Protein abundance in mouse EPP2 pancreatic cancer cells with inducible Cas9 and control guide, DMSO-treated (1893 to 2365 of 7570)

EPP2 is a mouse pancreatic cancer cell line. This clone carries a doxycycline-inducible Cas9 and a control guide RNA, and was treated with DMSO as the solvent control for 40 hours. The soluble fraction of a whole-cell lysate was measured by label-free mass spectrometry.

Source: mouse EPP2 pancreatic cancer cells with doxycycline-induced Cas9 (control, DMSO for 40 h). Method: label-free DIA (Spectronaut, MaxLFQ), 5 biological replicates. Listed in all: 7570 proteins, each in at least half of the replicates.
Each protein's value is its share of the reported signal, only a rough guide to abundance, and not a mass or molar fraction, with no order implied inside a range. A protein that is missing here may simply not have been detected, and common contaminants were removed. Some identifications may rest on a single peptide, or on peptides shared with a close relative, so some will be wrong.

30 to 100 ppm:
Aarsd1 (Alanyl-tRNA editing protein Aarsd1)
Abi2 (Abl interactor 2)
Acot13 (Acyl-coenzyme A thioesterase 13)
Acsl3 (Fatty acid CoA ligase Acsl3)
Acsl5 (Long-chain-fatty-acid--CoA ligase 5)
Actn4 (Alpha-actinin-4)
Acyp1 (Acylphosphatase-1)
Adarb1 (Double-stranded RNA-specific editase 1)
Afg3l2 (Mitochondrial inner membrane m-AAA protease component AFG3L2)
Ak4 (Adenylate kinase 4, mitochondrial)
Akap8 (A-kinase anchor protein 8)
Akr1e2 (1,5-anhydro-D-fructose reductase)
Alg5 (Dolichyl-phosphate beta-glucosyltransferase)
Alkbh5 (RNA demethylase ALKBH5)
Anapc2 (Anaphase-promoting complex subunit 2)
Ank3 (Ankyrin-3)
Ankfy1 (Rabankyrin-5)
Ap3s1 (AP-3 complex subunit sigma-1)
Apoo (MICOS complex subunit Mic26)
Aqr (RNA helicase aquarius)
Arhgef17 (Rho guanine nucleotide exchange factor 17)
Arhgef7 (Rho guanine nucleotide exchange factor 7)
Arih1 (E3 ubiquitin-protein ligase ARIH1)
Arl8b (ADP-ribosylation factor-like protein 8B)
Arpc5l (Actin-related protein 2/3 complex subunit 5-like protein)
Asf1a (Histone chaperone ASF1A)
Asf1b (Histone chaperone ASF1B)
Ash2l (Set1/Ash2 histone methyltransferase complex subunit ASH2)
Asl (Argininosuccinate lyase)
Atl3 (Atlastin-3)
Atp2b1 (Plasma membrane calcium-transporting ATPase 1)
Atp5f1d (ATP synthase F(1) complex subunit delta, mitochondrial)
Atp6v1g1 (V-type proton ATPase subunit G 1)
Bag3 (BAG family molecular chaperone regulator 3)
Baiap2l1 (BAR/IMD domain-containing adapter protein 2-like 1)
Baz1a (Bromodomain adjacent to zinc finger domain protein 1A)
Bccip (BRCA2 and CDKN1A-interacting protein)
Bcl7a (B-cell CLL/lymphoma 7 protein family member A)
Bcl7c (B-cell CLL/lymphoma 7 protein family member C)
Bles03 (UPF0696 protein C11orf68 homolog)
Bola2 (BolA-like protein 2)
Btaf1 (B-TFIID TATA-box binding protein associated factor 1)
Bud23 (18S rRNA (guanine-N(7))-methyltransferase)
Cab39 (Calcium-binding protein 39)
Calu (Calumenin)
Camk2b (Calcium/calmodulin-dependent protein kinase type II subunit beta)
Carhsp1 (Calcium-regulated heat stable protein 1)
Cavin2 (Caveolae-associated protein 2)
Ccdc22 (Coiled-coil domain-containing protein 22)
Ccdc43 (Coiled-coil domain-containing protein 43)
Ccdc6 (Coiled-coil domain-containing protein 6)
Ccnk (Cyclin-K)
Cd109 (CD109 antigen)
Cdc42bpb (Serine/threonine-protein kinase MRCK beta)
Cdca8 (Borealin)
Cep170 (Centrosomal protein of 170 kDa)
Cept1 (Choline/ethanolaminephosphotransferase 1)
Chaf1b (Chromatin assembly factor 1 subunit B)
Chmp2a (Charged multivesicular body protein 2a)
Chmp5 (Charged multivesicular body protein 5)
Chtop (Chromatin target of PRMT1 protein)
Cisd2 (CDGSH iron-sulfur domain-containing protein 2)
Clint1 (Clathrin interactor 1)
Clip1 (CAP-Gly domain-containing linker protein 1)
Clip2 (CAP-Gly domain-containing linker protein 2)
Clp1 (Polyribonucleotide 5'-hydroxyl-kinase Clp1)
Clptm1 (Putative lipid scramblase CLPTM1)
Cmas (N-acylneuraminate cytidylyltransferase)
Cnih4 (Protein cornichon homolog 4)
Cnot9 (CCR4-NOT transcription complex subunit 9)
Cobll1 (Cordon-bleu protein-like 1)
Coro1b (Coronin-1B)
Cox6b1 (Cytochrome c oxidase subunit 6B1)
Cpox (Oxygen-dependent coproporphyrinogen-III oxidase, mitochondrial)
Cpsf4 (Cleavage and polyadenylation specificity factor subunit 4)
Crkl (Crk-like protein)
Crlf3 (Cytokine receptor-like factor 3)
Cryz (Quinone oxidoreductase)
Csnk1d (Casein kinase I isoform delta)
Csrp2 (Cysteine and glycine-rich protein 2)
Ctdp1 (RNA polymerase II subunit A C-terminal domain phosphatase)
Cth (Cystathionine gamma-lyase)
Ctr9 (RNA polymerase-associated protein CTR9 homolog)
Cul2 (Cullin-2)
Cul5 (Cullin-5)
Cwc22 (Pre-mRNA-splicing factor CWC22 homolog)
Cxxc1 (CXXC-type zinc finger protein 1)
Cyfip2 (Cytoplasmic FMR1-interacting protein 2)
Cyp20a1 (Cytochrome P450 20A1)
Dars2 (Aspartate--tRNA ligase, mitochondrial)
Dbr1 (Lariat debranching enzyme)
Dcaf7 (DDB1- and CUL4-associated factor 7)
Dcaf8 (DDB1- and CUL4-associated factor 8)
Dctd (Deoxycytidylate deaminase)
Dctn1 (Dynactin subunit 1)
Dctn2 (Dynactin subunit 2)
Dcun1d5 (DCN1-like protein 5)
Ddah1 (N(G),N(G)-dimethylarginine dimethylaminohydrolase 1)
Ddx24 (ATP-dependent RNA helicase DDX24)
Ddx50 (ATP-dependent RNA helicase DDX50)
Ddx54 (ATP-dependent RNA helicase DDX54)
Dera (Deoxyribose-phosphate aldolase)
Derpc (Decreased expression in renal and prostate cancer protein)
Dhps (Deoxyhypusine synthase)
Dhrs1 (Dehydrogenase/reductase SDR family member 1)
Dhx29 (ATP-dependent RNA helicase DHX29)
Dhx36 (ATP-dependent DNA/RNA helicase DHX36)
Diaph1 (Protein diaphanous homolog 1)
Dlg1 (Disks large homolog 1)
Dnaaf10 (Dynein axonemal assembly factor 10)
Dnajb6 (DnaJ homolog subfamily B member 6)
Dnajc10 (DnaJ homolog subfamily C member 10)
Dnajc13 (DnaJ heat shock protein family (Hsp40) member C13)
Dok1 (Docking protein 1)
Dph1 (2-(3-amino-3-carboxypropyl)histidine synthase subunit 1)
Dst (Dystonin)
Dynlrb1 (Dynein light chain roadblock-type 1)
Ebna1bp2 (Probable rRNA-processing protein EBP2)
Eea1 (Early endosome antigen 1)
Eef1akmt1 (EEF1A lysine methyltransferase 1)
Eif2b2 (Translation initiation factor eIF2B subunit beta)
Elp4 (Elongator complex protein 4)
Emc2 (ER membrane protein complex subunit 2)
Emg1 (Ribosomal RNA small subunit methyltransferase NEP1)
Eml1 (Echinoderm microtubule-associated protein-like 1)
Eml4 (Echinoderm microtubule-associated protein-like 4)
ENSEMBL:ENSBTAP00000016046 (taurus) similar to fibulin-1 C isoform 1)
Epb41 (Protein 4.1)
Eri3 (ERI1 exoribonuclease 3)
Esyt2 (Extended synaptotagmin-2)
Ethe1 (Persulfide dioxygenase ETHE1, mitochondrial)
Exoc4 (Exocyst complex component 4)
Exosc1 (Exosome complex component CSL4)
Exosc2 (Exosome complex component RRP4)
Exosc5 (Exosome complex component RRP46)
Fam114a1 (Protein Noxp20)
Fdxr (NADPH:adrenodoxin oxidoreductase, mitochondrial)
Fis1 (Mitochondrial fission 1 protein)
Fkbp8 (Peptidyl-prolyl cis-trans isomerase FKBP8)
Fkbp9 (Peptidyl-prolyl cis-trans isomerase FKBP9)
Fundc1 (FUN14 domain-containing protein 1)
Gabpa (GA-binding protein alpha chain)
Gadd45gip1 (Large ribosomal subunit protein mL64)
Gatd1 (Glutamine amidotransferase-like class 1 domain-containing protein 1)
Gatm (Glycine amidinotransferase, mitochondrial)
Gclc (Glutamate--cysteine ligase catalytic subunit)
Gdi1 (Rab GDP dissociation inhibitor alpha)
Get4 (Golgi to ER traffic protein 4 homolog)
Glmn (Glomulin)
Gmpr2 (GMP reductase 2)
Gnai3 (Guanine nucleotide-binding protein G(i) subunit alpha-3)
Gpx4 (Phospholipid hydroperoxide glutathione peroxidase GPX4)
Grk2 (Beta-adrenergic receptor kinase 1)
Gsta4 (Glutathione S-transferase A4)
Gtf2b (Transcription initiation factor IIB)
Gtf3c2 (General transcription factor 3C polypeptide 2)
H3f4 (Histone H3)
Haus6 (HAUS augmin-like complex, subunit 6)
Hbs1l (HBS1-like protein)
Hcfc2 (Host cell factor 2)
Hdgfl2 (Hepatoma-derived growth factor-related protein 2)
Hgh1 (Protein HGH1 homolog)
Hgs (Hepatocyte growth factor-regulated tyrosine kinase substrate)
Hibadh (3-hydroxyisobutyrate dehydrogenase, mitochondrial)
Higd1a (HIG1 domain family member 1A, mitochondrial)
Hivep3 (Transcription factor HIVEP3)
Hk2 (Hexokinase-2)
Hmbs (Porphobilinogen deaminase)
Hnrnph2 (Heterogeneous nuclear ribonucleoprotein H2)
Hspa12b (Heat shock 70 kDa protein 12B)
Hspa1b (Heat shock 70 kDa protein 1B)
Hspa1l (Heat shock 70 kDa protein 1-like)
Hspbap1 (HSPB1-associated protein 1)
Igbp1 (Immunoglobulin-binding protein 1)
Ilk (Scaffold protein ILK)
Ints1 (Integrator complex subunit 1)
Ints11 (Integrator complex subunit 11)
Ints3 (Integrator complex subunit 3)
Ints4 (Integrator complex subunit 4)
Ints5 (Integrator complex subunit 5)
Ints9 (Integrator complex subunit 9)
Ipo8 (Importin-8)
Irf2bp2 (Interferon regulatory factor 2-binding protein 2)
Irf3 (Interferon regulatory factor 3)
Ist1 (IST1 homolog)
Itga3 (Integrin alpha-3)
Itga5 (Integrin alpha-5)
Ivd (Isovaleryl-CoA dehydrogenase, mitochondrial)
Kat7 (Histone acetyltransferase KAT7)
Katnb1 (Katanin p80 WD40 repeat-containing subunit B1)
Kdm1a (Lysine-specific histone demethylase 1A)
Kdm4a (Lysine-specific demethylase 4A)
Kdm5c (Lysine-specific demethylase 5C)
Kif20a (Kinesin-like protein KIF20A)
Kif22 (Kinesin-like protein KIF22)
Kif4 (Chromosome-associated kinesin KIF4)
Kifc5b (Kinesin-like protein)
Klc2 (Kinesin light chain 2)
Kntc1 (Kinetochore-associated protein 1)
Lamp2 (Lysosome-associated membrane glycoprotein 2)
Leo1 (RNA polymerase-associated protein LEO1)
Llgl1 (Lethal(2) giant larvae protein homolog 1)
Lmf2 (Lipase maturation factor 2)
Lmnb2 (Lamin-B2)
Lnpk (Endoplasmic reticulum junction formation protein lunapark)
Luc7l (Putative RNA-binding protein Luc7-like 1)
Ly6e (Lymphocyte antigen 6E)
Maged1 (Melanoma-associated antigen D1)
Maoa (Amine oxidase [flavin-containing] A)
Map3k20 (Mitogen-activated protein kinase kinase kinase 20)
Map4k5 (Mitogen-activated protein kinase kinase kinase kinase 5)
Marcks (Myristoylated alanine-rich C-kinase substrate)
Mbd3 (Methyl-CpG-binding domain protein 3)
Me1 (NADP-dependent malic enzyme)
Med14 (Mediator of RNA polymerase II transcription subunit 14)
Mettl13 (eEF1A lysine and N-terminal methyltransferase)
Mlec (Malectin)
Mmp14 (Matrix metalloproteinase-14)
Mms19 (MMS19 nucleotide excision repair protein homolog)
Mmut (Methylmalonyl-CoA mutase, mitochondrial)
Morc2a (ATPase MORC2A)
Morf4l2 (Mortality factor 4-like protein 2)
Mov10 (Putative helicase MOV-10)
Mpp1 (55 kDa erythrocyte membrane protein)
Mrc2 (C-type mannose receptor 2)
Mrpl1 (Large ribosomal subunit protein uL1m)
Mrpl10 (Large ribosomal subunit protein uL10m)
Mrpl12 (Large ribosomal subunit protein bL12m)
Mrpl14 (Large ribosomal subunit protein uL14m)
Mrpl17 (Large ribosomal subunit protein bL17m)
Mrpl18 (Large ribosomal subunit protein uL18m)
Mrpl2 (Large ribosomal subunit protein uL2m)
Mrpl28 (Large ribosomal subunit protein bL28m)
Mrpl37 (Large ribosomal subunit protein mL37)
Mrpl4 (Large ribosomal subunit protein uL4m)
Mrpl40 (Large ribosomal subunit protein mL40)
Mrpl41 (Large ribosomal subunit protein mL41)
Mrpl45 (Large ribosomal subunit protein mL45)
Mrpl47 (Large ribosomal subunit protein uL29m)
Mrpl58 (Large ribosomal subunit protein mL62)
Mrps18b (Small ribosomal subunit protein mS40)
Mrps24 (Small ribosomal subunit protein uS3m)
Mrps26 (Small ribosomal subunit protein mS26)
Mrps30 (Large ribosomal subunit protein mL65)
Mrps35 (Small ribosomal subunit protein mS35)
Mtr (Methionine synthase)
Mvp (Major vault protein)
Myo1e (Unconventional myosin-Ie)
Myo5a (Unconventional myosin-Va)
Naxe (NAD(P)H-hydrate epimerase)
Ncapg2 (Condensin-2 complex subunit G2)
Ncbp2 (Nuclear cap-binding protein subunit 2)
Nck1 (SH2/SH3 adapter protein Nck1)
Ncln (BOS complex subunit NCLN)
Ndufa2 (NADH dehydrogenase [ubiquinone] 1 alpha subcomplex subunit 2)
Ndufa8 (NADH dehydrogenase [ubiquinone] 1 alpha subcomplex subunit 8)
Ndufs2 (NADH dehydrogenase [ubiquinone] iron-sulfur protein 2, mitochondrial)
Necap1 (Adaptin ear-binding coat-associated protein 1)
Nek7 (Serine/threonine-protein kinase Nek7)
Nelfa (Negative elongation factor A)
Nepro (Nucleolus and neural progenitor protein)
Nfic (Nuclear factor 1 C-type)
Nhlrc2 (NHL repeat-containing protein 2)
Nhp2 (H/ACA ribonucleoprotein complex subunit 2)
Niban1 (Protein Niban 1)
Nid1 (Nidogen-1)
Nktr (NK-tumor recognition protein)
Noc2l (Nucleolar complex protein 2 homolog)
Nol11 (Nucleolar protein 11)
Nol9 (Polynucleotide 5'-hydroxyl-kinase NOL9)
Npc2 (NPC intracellular cholesterol transporter 2)
Nrbp1 (Nuclear receptor-binding protein)
Nsa2 (Ribosome biogenesis protein NSA2 homolog)
Nt5c2 (Cytosolic purine 5'-nucleotidase)
Nudt16l1 (Tudor-interacting repair regulator protein)
Nudt2 (Bis(5'-nucleosyl)-tetraphosphatase [asymmetrical])
Nufip2 (FMR1-interacting protein NUFIP2)
Ogfod1 (Prolyl 3-hydroxylase OGFOD1)
Opa1 (Dynamin-like GTPase OPA1, mitochondrial)
Osbp (Oxysterol-binding protein 1)
Ostf1 (Osteoclast-stimulating factor 1)
P10404 (MLV-related proviral Env polyprotein)
P4ha2 (Prolyl 4-hydroxylase subunit alpha-2)
Paf1 (RNA polymerase II-associated factor 1 homolog)
Pakap (PALM2-AKAP2 fusion protein)
Paox (Peroxisomal N(1)-acetyl-spermine/spermidine oxidase)
Parn (Poly(A)-specific ribonuclease PARN)
Parva (Alpha-parvin)
Pawr (PRKC apoptosis WT1 regulator protein)
Pclaf (PCNA-associated factor)
Pcmt1 (Protein-L-isoaspartate(D-aspartate) O-methyltransferase)
Pcolce (Procollagen C-endopeptidase enhancer 1)
Pcyox1 (Prenylcysteine oxidase 1)
Pdcd4 (Programmed cell death protein 4)
Pds5a (Sister chromatid cohesion protein PDS5 homolog A)
Pgrmc2 (Membrane-associated progesterone receptor component 2)
Phax (Phosphorylated adapter RNA export protein)
Phc2 (Polyhomeotic-like protein 2)
Phf6 (PHD finger protein 6)
Picalm (Phosphatidylinositol-binding clathrin assembly protein)
Pih1d1 (PIH1 domain-containing protein 1)
Plekha2 (Pleckstrin homology domain-containing family A member 2)
Plekha5 (Pleckstrin homology domain containing, family A member 5)
Plxnb2 (Plexin-B2)
Pml (Protein PML)
Pnkp (Bifunctional polynucleotide phosphatase/kinase)
Poglut2 (Protein O-glucosyltransferase 2)
Polr1b (DNA-directed RNA polymerase I subunit RPA2)
Polr2f (DNA-directed RNA polymerases I, II, and III subunit RPABC2)
Polr2g (DNA-directed RNA polymerase II subunit RPB7)
Polr2h (DNA-directed RNA polymerases I, II, and III subunit RPABC3)
Polr2k (DNA-directed RNA polymerases I, II, and III subunit RPABC4)
Polr2l (DNA-directed RNA polymerases I, II, and III subunit RPABC5)
Ppa2 (Inorganic pyrophosphatase 2, mitochondrial)
Ppfibp1 (Liprin-beta-1)
Ppp1r14b (Protein phosphatase 1 regulatory subunit 14B)
Ppwd1 (Peptidylprolyl isomerase domain and WD repeat-containing protein 1)
Preb (Guanine nucleotide-exchange factor SEC12)
Prim1 (DNA primase small subunit)
Prkar2a (cAMP-dependent protein kinase type II-alpha regulatory subunit)
Prkrip1 (PRKR-interacting protein 1)
Prmt7 (Protein arginine N-methyltransferase 7)
Prpf38a (Pre-mRNA-splicing factor 38A)
Prps2 (Ribose-phosphate pyrophosphokinase 2)
Prrx2 (Paired mesoderm homeobox protein 2)
Psme1 (Proteasome activator complex subunit 1)
Ptk2 (Focal adhesion kinase 1)
Ptpn2 (Tyrosine-protein phosphatase non-receptor type 2)
Pum1 (Pumilio homolog 1)
Pum2 (Pumilio homolog 2)
Pus10 (tRNA pseudouridine synthase Pus10)
Qtrt2 (Queuine tRNA-ribosyltransferase accessory subunit 2)
Rab22a (Ras-related protein Rab-22A)
Rab3gap2 (Rab3 GTPase-activating protein non-catalytic subunit)
Racgap1 (Rac GTPase-activating protein 1)
Rbbp6 (E3 ubiquitin-protein ligase RBBP6)
Rbm26 (RNA-binding protein 26)
Rbm42 (RNA-binding protein 42)
Rbpms (RNA-binding protein with multiple splicing)
Rbx1 (E3 ubiquitin-protein ligase RBX1)
Rexo2 (Oligoribonuclease, mitochondrial)
Rfc1 (Replication factor C subunit 1)
Rhog (Rho-related GTP-binding protein RhoG)
Rhot1 (Mitochondrial Rho GTPase 1)
Rif1 (Telomere-associated protein RIF1)
Rin1 (Ras and Rab interactor 1)
Rnf213 (E3 ubiquitin-protein ligase RNF213)
Rnpep (Aminopeptidase B)
Rpap3 (RNA polymerase II-associated protein 3)
Rpp40 (Ribonuclease P protein subunit p40)
Rps6ka1 (Ribosomal protein S6 kinase alpha-1)
Rps6kb1 (Ribosomal protein S6 kinase beta-1)
Rrs1 (Ribosome biogenesis regulatory protein homolog)
Rtel1 (Regulator of telomere elongation helicase 1)
Rwdd1 (RWD domain-containing protein 1)
S100a11 (Protein S100-A11)
Sap30bp (SAP30-binding protein)
Sbno1 (Protein strawberry notch homolog 1)
Scaf11 (SR-related CTD-associated factor 11)
Scaf8 (SR-related and CTD-associated factor 8)
Scamp3 (Secretory carrier-associated membrane protein 3)
Scamp4 (Secretory carrier-associated membrane protein 4)
Scp2 (Sterol carrier protein 2)
Scyl1 (N-terminal kinase-like protein)
Sdad1 (Protein SDA1 homolog)
Sdc1 (Syndecan-1)
Sec16a (Protein transport protein Sec16A)
Sec22b (Vesicle-trafficking protein SEC22b)
Selenoi (Ethanolaminephosphotransferase 1)
Septin10 (Septin-10)
Septin6 (Septin-6)
Setd3 (Actin-histidine N-methyltransferase)
Sf3a2 (Splicing factor 3A subunit 2)
Sgpl1 (Sphingosine-1-phosphate lyase 1)
Sgta (Small glutamine-rich tetratricopeptide repeat-containing protein alpha)
Sh3bgrl3 (SH3 domain-binding glutamic acid-rich-like protein 3)
Sh3glb1 (Endophilin-B1)
Sik3 (Serine/threonine-protein kinase SIK3)
Ska1 (SKA complex subunit 1)
Skic3 (Superkiller complex protein 3)
Slc16a3 (Monocarboxylate transporter 4)
Slc25a11 (Mitochondrial 2-oxoglutarate/malate carrier protein)
Slc25a13 (Electrogenic aspartate/glutamate antiporter SLC25A13, mitochondrial)
Slc7a5 (Large neutral amino acids transporter small subunit 1)
Smad1 (Mothers against decapentaplegic homolog 1)
Smad4 (Mothers against decapentaplegic homolog 4)
Smap1 (Stromal membrane-associated protein 1)
Smarcd2 (SWI/SNF-related matrix-associated actin-dependent regulator of chromatin subfamily D member 2)
Smyd3 (Histone-lysine N-methyltransferase SMYD3)
Sntb2 (Beta-2-syntrophin)
Snx27 (Sorting nexin-27)
Soat1 (Sterol O-acyltransferase 1)
Sod2 (Superoxide dismutase [Mn], mitochondrial)
Spag9 (C-Jun-amino-terminal kinase-interacting protein 4)
Spcs1 (Signal peptidase complex subunit 1)
Sptlc2 (Serine palmitoyltransferase 2)
Src (Proto-oncogene tyrosine-protein kinase Src)
Srpk1 (SRSF protein kinase 1)
Stag1 (Cohesin subunit SA-1)
Stambpl1 (AMSH-like protease)
Stat6 (Signal transducer and transcription activator 6)
Sting1 (Stimulator of interferon genes protein)
Stoml2 (Stomatin-like protein 2, mitochondrial)
Strip1 (Striatin-interacting protein 1)
Strn4 (Striatin-4)
Sugp1 (SURP and G-patch domain-containing protein 1)
Supt4h1a/Supt4h1b (Transcription elongation factor SPT4-A)
Supt5h (Transcription elongation factor SPT5)
Supv3l1 (ATP-dependent RNA helicase SUPV3L1, mitochondrial)
Surf4 (Surfeit locus protein 4)
Surf6 (Surfeit locus protein 6)
Swap70 (Switch-associated protein 70)
Tarbp1 (tRNA (guanosine(18)-2'-O)-methyltransferase TARBP1)
Tbcd (Tubulin-specific chaperone D)
Tbl3 (Transducin beta-like protein 3)
Tex10 (Testis-expressed protein 10)
Tfip11 (Tuftelin-interacting protein 11)
Thumpd3 (tRNA (guanine(6)-N(2))-methyltransferase THUMP3)
Thyn1 (Thymocyte nuclear protein 1)
Timeless (Protein timeless homolog)
Tmco1 (Calcium load-activated calcium channel)
Tmed2 (Transmembrane emp24 domain-containing protein 2)
Tmed7 (Transmembrane p24 trafficking protein 7)
Tmem167a (Protein kish-A)
Tmem258 (Dolichyl-diphosphooligosaccharide--protein glycosyltransferase subunit TMEM258)
Tmem43 (Transmembrane protein 43)
Tnpo2 (Transportin-2)
Top2b (DNA topoisomerase 2-beta)
Tor1aip1 (Torsin-1A-interacting protein 1)
Tpx2 (Targeting protein for Xklp2)
Trappc3 (Trafficking protein particle complex subunit 3)
Trappc5 (Trafficking protein particle complex subunit 5)
Trim47 (E3 ubiquitin-protein ligase TRIM47)
Trim56 (E3 ubiquitin-protein ligase TRIM56)
Trip10 (Cdc42-interacting protein 4)
Tsg101 (Tumor susceptibility gene 101 protein)
Tsnax (Translin-associated protein X)
Ttc27 (Tetratricopeptide repeat protein 27)
Tubal3 (Tubulin alpha chain-like 3)
Ube2e2 (Ubiquitin-conjugating enzyme E2 E2)
Ube3c (Ubiquitin-protein ligase E3C)
Ublcp1 (Ubiquitin-like domain-containing CTD phosphatase 1)
Ubqln2 (Ubiquilin-2)
Ubr5 (E3 ubiquitin-protein ligase UBR5)
Ubxn7 (UBX domain-containing protein 7)
Ufm1 (Ubiquitin-fold modifier 1)
Ufsp2 (Ufm1-specific protease 2)
Ugp2 (UTP--glucose-1-phosphate uridylyltransferase)
Unc119b (Protein unc-119 homolog B)
Uqcr10 (Cytochrome b-c1 complex subunit 9)
Uqcrc2 (Cytochrome b-c1 complex subunit 2, mitochondrial)
Urb2 (URB2 ribosome biogenesis 2 homolog (S. cerevisiae))
Usp24 (Ubiquitin carboxyl-terminal hydrolase 24)
Utp4 (U3 small nucleolar RNA-associated protein 4 homolog)
Vipas39 (Spermatogenesis-defective protein 39 homolog)
Vps26a (Vacuolar protein sorting-associated protein 26A)
Washc5 (WASH complex subunit 5)
Wdr26 (WD repeat-containing protein 26)
Wdr33 (pre-mRNA 3' end processing protein WDR33)
Wdr36 (WD repeat domain 36)
Wdr6 (tRNA (34-2'-O)-methyltransferase regulator WDR6)
Wipi2 (WD repeat domain phosphoinositide-interacting protein 2)
Wiz (Protein Wiz)
Wnk1 (Serine/threonine-protein kinase WNK1)
Xrcc1 (DNA repair protein XRCC1)
Ylpm1 (YLP motif-containing protein 1)
Yrdc (Threonylcarbamoyl-AMP synthase)
Zc3h11a (Zinc finger CCCH domain-containing protein 11A)
Zc3h14 (Zinc finger CCCH domain-containing protein 14)
Zc3h4 (Zinc finger CCCH domain-containing protein 4)
Zfr (Zinc finger RNA-binding protein)
Znf330 (Zinc finger protein 330)
Znf638 (Zinc finger protein 638)